Title: Aedes aegypti lig – Protein lingerer

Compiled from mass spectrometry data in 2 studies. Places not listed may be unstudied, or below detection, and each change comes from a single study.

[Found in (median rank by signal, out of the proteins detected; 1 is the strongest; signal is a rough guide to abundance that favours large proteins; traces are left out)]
• testis (Aedes aegypti with Wolbachia pipientis) — no. 590 of 2400 (1 study)
• midgut — no. 1200 of 2900 (1 study)

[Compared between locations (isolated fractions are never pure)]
• early embryo vs testis — Aedes aegypti — quantified only in testis (n=3)